Title: RNA-binding protein, putative (PF3D7_0723900) in Plasmodium falciparum

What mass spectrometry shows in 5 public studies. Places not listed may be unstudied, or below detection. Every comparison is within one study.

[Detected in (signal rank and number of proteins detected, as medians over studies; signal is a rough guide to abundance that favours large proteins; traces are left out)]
  gametocytes: no. 1200 of 4300 (1 study)
  cultured cells: no. 1100 of 3800 (2 studies, 1100 to 1200)
  asexual blood stage (Plasmodium falciparum with Homo sapiens): no. 1900 of 5900 (1 study)

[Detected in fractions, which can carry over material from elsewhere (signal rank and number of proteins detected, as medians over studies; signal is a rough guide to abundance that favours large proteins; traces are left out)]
  gametocytes, 25-35% sucrose fraction: no. 290 of 1600 (1 study)
  gametocytes, 35-45% sucrose fraction: no. 360 of 1700 (1 study)
  gametocytes, 45-60% sucrose fraction: no. 370 of 1700 (1 study)

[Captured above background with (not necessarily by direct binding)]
  GEXP15-HA-GFP IP vs parental strain IP, in anti-GFP immunoprecipitates from soluble extracts of Plasmodium falciparum 3D7 late trophozoites and schizonts: 4.2-fold (n=3)